# rpsM (Small ribosomal subunit protein uS13) in Cupriavidus metallidurans

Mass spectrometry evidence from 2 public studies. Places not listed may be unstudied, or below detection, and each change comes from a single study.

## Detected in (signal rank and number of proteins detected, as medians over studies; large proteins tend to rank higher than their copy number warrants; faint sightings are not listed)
• cultured cells: no. 340 of 1900 (2 studies, 140 to 540)

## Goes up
• Cupriavidus metallidurans CH34 cells in mineral water | copper ions (3 days) vs untreated | 3.1x (n=3)
• Cupriavidus metallidurans CH34 cells in mineral water | copper ions (4 days) vs untreated | 4.1x (n=3)